**A0A1D5PDV1 Transportin 3 in Gallus gallus**

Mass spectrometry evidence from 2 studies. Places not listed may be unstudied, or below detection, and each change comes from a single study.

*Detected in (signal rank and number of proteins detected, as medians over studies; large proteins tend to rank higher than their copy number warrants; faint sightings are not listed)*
- midbrain — #1100 of 5800 (1 study)
- chondrogenic micromass culture — #2600 of 5900 (1 study)

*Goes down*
- day 15 vs day 1 of chondrogenic culture, in chondrogenic micromass cultures from chicken embryonic limb bud chondroprogenitor cells: 2.3-fold (n=3)